# idi (Isopentenyl-diphosphate Delta-isomerase), Streptomyces coelicolor

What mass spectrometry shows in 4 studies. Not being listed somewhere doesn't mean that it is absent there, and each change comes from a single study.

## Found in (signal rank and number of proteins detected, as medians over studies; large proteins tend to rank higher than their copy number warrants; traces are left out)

cultured cells — rank 850 of 1800 (4 studies, 840 to 930)

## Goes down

mycelium of Streptomyces coelicolor M1152 from batch fermentations vs mycelium of Streptomyces coelicolor M145 from batch fermentations | M1152 vs M145 at 33 h after inoculation | 2x (n=3)
Streptomyces coelicolor colonies grown on SFM agar | strain 2H1I vs wild type | 4.8x (n=3)
Streptomyces coelicolor colonies grown on SFM agar | strain 9H1A vs wild type | 1.7x (n=3)
Streptomyces coelicolor colonies grown on SFM agar | strain 9H1B vs wild type | 2.1x (n=3)